Plasmodium falciparum PF3D7_0215700 – DNA-directed RNA polymerase subunit beta [O96236]

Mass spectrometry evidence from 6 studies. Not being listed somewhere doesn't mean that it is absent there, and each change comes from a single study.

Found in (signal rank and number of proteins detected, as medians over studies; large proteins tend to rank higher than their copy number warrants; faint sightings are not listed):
• cultured cells (Plasmodium falciparum with Homo sapiens)	no. 330 of 2500 (1 study)
• asexual blood stage (Plasmodium falciparum with Homo sapiens)	no. 540 of 5900 (1 study)
• gametocytes	no. 620 of 4300 (1 study)
• cultured cells	no. 940 of 3800 (2 studies, 740 to 1100)
• stage V gametocytes	no. 890 of 2300 (1 study)

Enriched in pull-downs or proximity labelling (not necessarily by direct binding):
• BDP1-GFP pull-down vs control beads, in GFP-trap pull-downs from nuclear extract of mixed-stage asexual Plasmodium falciparum 3D7 parasites: 2.9× (n=4)